TMED1 Transmembrane emp24 domain-containing protein 1 in Equus caballus

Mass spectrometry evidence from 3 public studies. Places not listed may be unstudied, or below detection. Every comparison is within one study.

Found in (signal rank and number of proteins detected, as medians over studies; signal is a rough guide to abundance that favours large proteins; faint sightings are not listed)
myofibroblasts [#1800 of 3200 (1 study)]
left ventricle [#2800 of 4500 (1 study)]
right ventricle [#3000 of 4600 (1 study)]
superficial digital flexor tendon [#3100 of 4600 (1 study)]
right atrium [#3200 of 4800 (1 study)]

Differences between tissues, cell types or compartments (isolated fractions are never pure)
Equus caballus | superficial digital flexor tendon vs common digital extensor tendon | 1.5× lower (n=19)